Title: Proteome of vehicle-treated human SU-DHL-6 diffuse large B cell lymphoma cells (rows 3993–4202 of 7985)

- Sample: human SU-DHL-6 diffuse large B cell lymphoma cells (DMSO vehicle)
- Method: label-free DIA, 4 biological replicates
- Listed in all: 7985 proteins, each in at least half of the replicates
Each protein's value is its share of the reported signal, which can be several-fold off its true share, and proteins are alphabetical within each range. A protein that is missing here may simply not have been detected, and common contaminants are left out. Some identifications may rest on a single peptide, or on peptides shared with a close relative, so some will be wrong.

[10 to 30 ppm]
gene name,accession,protein name
AATF,Q9NY61,Protein AATF
ABI2,Q9NYB9,Abl interactor 2
ABL1,P00519,Tyrosine-protein kinase ABL1
ACADS,P16219,"Short-chain specific acyl-CoA dehydrogenase, mitochondrial"
ACAP1,Q15027,"Arf-GAP with coiled-coil, ANK repeat and PH domain-containing protein 1"
ACOX1,Q15067,Peroxisomal acyl-coenzyme A oxidase 1
ACYP2,P14621,Acylphosphatase-2
ADD3,Q9UEY8,Gamma-adducin
AEBP2,Q6ZN18,Zinc finger protein AEBP2
AFG2B,Q9BVQ7,ATPase family gene 2 protein homolog B
AKAP9,Q99996,A-kinase anchor protein 9
ANKFY1,Q9P2R3,Rabankyrin-5
ANKRD17,O75179,Ankyrin repeat domain-containing protein 17
ANKRD28,O15084,Serine/threonine-protein phosphatase 6 regulatory ankyrin repeat subunit A
ANKZF1,Q9H8Y5,tRNA endonuclease ANKZF1
APOO,Q9BUR5,MICOS complex subunit MIC26
ARAP1,Q96P48,"Arf-GAP with Rho-GAP domain, ANK repeat and PH domain-containing protein 1"
ARFGEF2,Q9Y6D5,Brefeldin A-inhibited guanine nucleotide-exchange protein 2
ARHGAP18,Q8N392,Rho GTPase-activating protein 18
ARID4A,P29374,AT-rich interactive domain-containing protein 4A
ARPP21,Q9UBL0,cAMP-regulated phosphoprotein 21
ARRB1,P49407,Beta-arrestin-1
ASPSCR1,Q9BZE9,Tether containing UBX domain for GLUT4
ATG101,Q9BSB4,Autophagy-related protein 101
ATOX1,O00244,Copper transport protein ATOX1
BAG4,O95429,BAG family molecular chaperone regulator 4
BLOC1S6,Q9UL45,Biogenesis of lysosome-related organelles complex 1 subunit 6
BRD2,P25440,Bromodomain-containing protein 2
C2CD5,Q86YS7,C2 domain-containing protein 5
CABIN1,Q9Y6J0,Calcineurin-binding protein cabin-1
CALCOCO1,Q9P1Z2,Calcium-binding and coiled-coil domain-containing protein 1
CAMLG,P49069,Guided entry of tail-anchored proteins factor CAMLG
CAMSAP1,Q5T5Y3,Calmodulin-regulated spectrin-associated protein 1
CBX4,O00257,E3 SUMO-protein ligase CBX4
CCDC117,Q8IWD4,Coiled-coil domain-containing protein 117
CCDC59,Q9P031,Thyroid transcription factor 1-associated protein 26
CCNC,P24863,Cyclin-C
CDK13,Q14004,Cyclin-dependent kinase 13
CEP97,Q8IW35,Centrosomal protein of 97 kDa
CHD3,Q12873,Chromodomain-helicase-DNA-binding protein 3
CHM,P24386,Rab proteins geranylgeranyltransferase component A 1
COA3,Q9Y2R0,"Cytochrome c oxidase assembly factor 3 homolog, mitochondrial"
COX20,Q5RI15,"Cytochrome c oxidase assembly protein COX20, mitochondrial"
CPTP,Q5TA50,Ceramide-1-phosphate transfer protein
CRACD,Q6ZU35,Capping protein-inhibiting regulator of actin dynamics
CRTAP,O75718,Cartilage-associated protein
CYFIP1,Q7L576,Cytoplasmic FMR1-interacting protein 1
DCAF8,Q5TAQ9,DDB1- and CUL4-associated factor 8
DCTN6,O00399,Dynactin subunit 6
DHX40,Q8IX18,Probable ATP-dependent RNA helicase DHX40
DMAP1,Q9NPF5,DNA methyltransferase 1-associated protein 1
DNAJC12,Q9UKB3,DnaJ homolog subfamily C member 12
DPM3,Q9P2X0,Dolichol-phosphate mannosyltransferase subunit 3
EFR3A,Q14156,Protein EFR3 homolog A
EI24,O14681,Etoposide-induced protein 2.4 homolog
EMC3,Q9P0I2,ER membrane protein complex subunit 3
EMSY,Q7Z589,BRCA2-interacting transcriptional repressor EMSY
ERCC2,P18074,General transcription and DNA repair factor IIH helicase subunit XPD
FAHD2A,Q96GK7,"Oxaloacetate tautomerase FAHD2A, mitochondrial"
FAM111A,Q96PZ2,Serine protease FAM111A
FAM91A1,Q658Y4,Protein FAM91A1
FBXO22,Q8NEZ5,F-box only protein 22
FIS1,Q9Y3D6,Mitochondrial fission 1 protein
GALNT11,Q8NCW6,Polypeptide N-acetylgalactosaminyltransferase 11
GATAD1,Q8WUU5,GATA zinc finger domain-containing protein 1
GEMIN8,Q9NWZ8,Gem-associated protein 8
GLT8D1,Q68CQ7,Glycosyltransferase 8 domain-containing protein 1
GPAT4,Q86UL3,Glycerol-3-phosphate acyltransferase 4
GPR107,Q5VW38,Protein GPR107
GPS2,Q13227,G protein pathway suppressor 2
GRK6,P43250,G protein-coupled receptor kinase 6
GTF3C3,Q9Y5Q9,General transcription factor 3C polypeptide 3
GTPBP10,A4D1E9,GTP-binding protein 10
GTPBP6,O43824,Putative GTP-binding protein 6
H1-0,P07305,Histone H1.0
HAGH,Q16775,"Hydroxyacylglutathione hydrolase, mitochondrial"
HAUS5,O94927,HAUS augmin-like complex subunit 5
HAX1,O00165,HCLS1-associated protein X-1
HDDC3,Q8N4P3,"Guanosine-3',5'-bis(diphosphate) 3'-pyrophosphohydrolase MESH1"
HGFAC,Q04756,Hepatocyte growth factor activator serine protease
HLA-F,P30511,"HLA class I histocompatibility antigen, alpha chain F"
HLCS,P50747,Biotin--protein ligase
IL10RB,Q08334,Interleukin-10 receptor subunit beta
INTS8,Q75QN2,Integrator complex subunit 8
INTS9,Q9NV88,Integrator complex subunit 9
ISOC2,Q96AB3,Isochorismatase domain-containing protein 2
KANSL3,Q9P2N6,KAT8 regulatory NSL complex subunit 3
KCMF1,Q9P0J7,E3 ubiquitin-protein ligase KCMF1
KNOP1,Q1ED39,Lysine-rich nucleolar protein 1
L2HGDH,Q9H9P8,"L-2-hydroxyglutarate dehydrogenase, mitochondrial"
LAT2,Q9GZY6,Linker for activation of T-cells family member 2
LGALS1,P09382,Galectin-1
LMAN2L,Q9H0V9,VIP36-like protein
MALT1,Q9UDY8,Mucosa-associated lymphoid tissue lymphoma translocation protein 1
MAN2A1,Q16706,Alpha-mannosidase 2
MAP3K7,O43318,Mitogen-activated protein kinase kinase kinase 7
MAPK8,P45983,Mitogen-activated protein kinase 8
MAST3,O60307,Microtubule-associated serine/threonine-protein kinase 3
MBD1,Q9UIS9,Methyl-CpG-binding domain protein 1
MECP2,P51608,Methyl-CpG-binding protein 2
MED23,Q9ULK4,Mediator of RNA polymerase II transcription subunit 23
MFN2,O95140,Mitofusin-2
MGME1,Q9BQP7,Mitochondrial genome maintenance exonuclease 1
MICOS13,Q5XKP0,MICOS complex subunit MIC13
MIS12,Q9H081,Protein MIS12 homolog
MOB4,Q9Y3A3,MOB-like protein phocein
MPDU1,O75352,Mannose-P-dolichol utilization defect 1 protein
MPG,P29372,DNA-3-methyladenine glycosylase
MRPL40,Q9NQ50,Large ribosomal subunit protein mL40
MRPS21,P82921,Small ribosomal subunit protein bS21m
MRTFB,Q9ULH7,Myocardin-related transcription factor B
MTCH1,Q9NZJ7,Mitochondrial carrier homolog 1
MTO1,Q9Y2Z2,"5-taurinomethyluridine-[tRNA] synthase subunit MTO1, mitochondrial"
NAA20,P61599,N-alpha-acetyltransferase 20
NADK,O95544,NAD kinase
NCK1,P16333,SH2/SH3 adapter protein NCK1
NEK7,Q8TDX7,Serine/threonine-protein kinase Nek7
NF1,P21359,Neurofibromin
NFIA,Q12857,Nuclear factor 1 A-type
NFKBIB,Q15653,NF-kappa-B inhibitor beta
NFRKB,Q6P4R8,Nuclear factor related to kappa-B-binding protein
NOMO3/NOMO2,P69849,BOS complex subunit NOMO3
NPC1,O15118,NPC intracellular cholesterol transporter 1
NRM,Q8IXM6,Nurim
NSMCE4A,Q9NXX6,Non-structural maintenance of chromosomes element 4 homolog A
NUDT16,Q96DE0,U8 snoRNA-decapping enzyme
NUDT2,P50583,Bis(5'-nucleosyl)-tetraphosphatase [asymmetrical]
NUDT8,Q8WV74,Mitochondrial coenzyme A diphosphatase NUDT8
NUP42,O15504,Nucleoporin NUP42
ORC2,Q13416,Origin recognition complex subunit 2
ORMDL2,Q53FV1,ORM1-like protein 2
PARP9,Q8IXQ6,Protein mono-ADP-ribosyltransferase PARP9
PCBP4,P57723,Poly(rC)-binding protein 4
PDCL,Q13371,Phosducin-like protein
PEX6,Q13608,Peroxisomal ATPase PEX6
PGBD5,Q8N414,PiggyBac transposable element-derived protein 5
PIGS,Q96S52,GPI-anchor transamidase component PIGS
PIP4P1,Q86T03,"Type 1 phosphatidylinositol 4,5-bisphosphate 4-phosphatase"
PIP5K1A,Q99755,Phosphatidylinositol 4-phosphate 5-kinase type-1 alpha
PIP5K1C,O60331,Phosphatidylinositol 4-phosphate 5-kinase type-1 gamma
PLOD3,O60568,Multifunctional procollagen lysine hydroxylase and glycosyltransferase LH3
PPIG,Q13427,Peptidyl-prolyl cis-trans isomerase G
PPT2,Q9UMR5,Lysosomal thioesterase PPT2
PRKRIP1,Q9H875,PRKR-interacting protein 1
PTK7,Q13308,Inactive tyrosine-protein kinase 7
RAB24,Q969Q5,Ras-related protein Rab-24
RAB4B,P61018,Ras-related protein Rab-4B
RBBP9,O75884,Serine hydrolase RBBP9
RIMKLB,Q9ULI2,Beta-citrylglutamate synthase B
RIMOC1,A6NDU8,RAB7A-interacting MON1-CCZ1 complex subunit 1
RIPK2,O43353,Receptor-interacting serine/threonine-protein kinase 2
RMDN3,Q96TC7,Regulator of microtubule dynamics protein 3
RMI1,Q9H9A7,RecQ-mediated genome instability protein 1
RNF169,Q8NCN4,E3 ubiquitin-protein ligase RNF169
RNF181,Q9P0P0,E3 ubiquitin-protein ligase RNF181
RNF214,Q8ND24,RING finger protein 214
RPS6KB1,P23443,Ribosomal protein S6 kinase beta-1
RRP8,O43159,Ribosomal RNA-processing protein 8
RTN4IP1,Q8WWV3,"NAD(P)H oxidoreductase RTN4IP1, mitochondrial"
RWDD1,Q9H446,RWD domain-containing protein 1
SEC14L2,O76054,SEC14-like protein 2
SETD2,Q9BYW2,Histone-lysine N-methyltransferase SETD2
SF3B5,Q9BWJ5,Splicing factor 3B subunit 5
SGPL1,O95470,Sphingosine-1-phosphate lyase 1
SHPK,Q9UHJ6,Sedoheptulokinase
SIRT5,Q9NXA8,"NAD-dependent protein deacylase sirtuin-5, mitochondrial"
SLAIN2,Q9P270,SLAIN motif-containing protein 2
SLC25A15,Q9Y619,Mitochondrial ornithine transporter 1
SMAD4,Q13485,Mothers against decapentaplegic homolog 4
SMG9,Q9H0W8,Nonsense-mediated mRNA decay factor SMG9
SPG21,Q9NZD8,Maspardin
SPINDOC,Q9BUA3,Spindlin interactor and repressor of chromatin-binding protein
SRPK2,P78362,SRSF protein kinase 2
SRR,Q9GZT4,Serine racemase
SSBP2,P81877,Single-stranded DNA-binding protein 2
STRIP1,Q5VSL9,Striatin-interacting protein 1
SYPL1,Q16563,Synaptophysin-like protein 1
TAF5,Q15542,Transcription initiation factor TFIID subunit 5
TBC1D13,Q9NVG8,TBC1 domain family member 13
TCEAL1,Q15170,Transcription elongation factor A protein-like 1
TDP1,Q9NUW8,Tyrosyl-DNA phosphodiesterase 1
TFB2M,Q9H5Q4,"Dimethyladenosine transferase 2, mitochondrial"
TFEB,P19484,Transcription factor EB
TIMM17A,Q99595,Mitochondrial import inner membrane translocase subunit Tim17-A
TIMM17B,O60830,Mitochondrial import inner membrane translocase subunit Tim17-B
TM7SF3,Q9NS93,Transmembrane 7 superfamily member 3
TMEM185B,Q9H7F4,Transmembrane protein 185B
TMEM38B,Q9NVV0,Trimeric intracellular cation channel type B
TMSB4X,P62328,Thymosin beta-4
TOX4,O94842,TOX high mobility group box family member 4
TRAF6,Q9Y4K3,TNF receptor-associated factor 6
TRAPPC6B,Q86SZ2,Trafficking protein particle complex subunit 6B
TRIM6,Q9C030,Tripartite motif-containing protein 6
TRIP10,Q15642,Cdc42-interacting protein 4
TRMT2A,Q8IZ69,tRNA (uracil-5-)-methyltransferase homolog A
TUBGCP6,Q96RT7,Gamma-tubulin complex component 6
TXNDC9,O14530,Thioredoxin domain-containing protein 9
UBE2A,P49459,Ubiquitin-conjugating enzyme E2 A
UBXN4,Q92575,UBX domain-containing protein 4
UGT3A2,Q3SY77,UDP-glucuronosyltransferase 3A2
USE1,Q9NZ43,Vesicle transport protein USE1
USF2,Q15853,Upstream stimulatory factor 2
USP20,Q9Y2K6,Ubiquitin carboxyl-terminal hydrolase 20
USP3,Q9Y6I4,Ubiquitin carboxyl-terminal hydrolase 3
WDR55,Q9H6Y2,WD repeat-containing protein 55
YIPF3,Q9GZM5,Protein YIPF3
YJU2,Q9BW85,Splicing factor YJU2
ZBTB11,O95625,Zinc finger and BTB domain-containing protein 11
ZMYND8,Q9ULU4,MYND-type zinc finger-containing chromatin reader ZMYND8
ZNF264,O43296,Zinc finger protein 264